Title: Inositol hexakisphosphate and diphosphoinositol-pentakisphosphate kinase (asp1) in Schizosaccharomyces pombe

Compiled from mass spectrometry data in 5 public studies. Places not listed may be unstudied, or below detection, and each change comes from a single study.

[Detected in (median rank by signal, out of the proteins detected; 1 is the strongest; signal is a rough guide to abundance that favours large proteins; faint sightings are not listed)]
  cultured cells: rank 970 of 2400 (3 studies, 730 to 1300)

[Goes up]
  phosphate-free medium for 4 h vs before starvation — Schizosaccharomyces pombe whole-cell lysates — 1.4×
  phosphate-free medium for 8 h vs before starvation — Schizosaccharomyces pombe whole-cell lysates — 1.7×
  phosphate-free medium for 12 h vs before starvation — Schizosaccharomyces pombe whole-cell lysates — 1.8×
  phosphate-free medium for 24 h vs before starvation — Schizosaccharomyces pombe whole-cell lysates — 1.8×
  phosphate starvation for 12 h vs phosphate-replete medium — culture medium of Schizosaccharomyces pombe cells grown in defined synthetic medium for 12 h — 1.8× (n=3)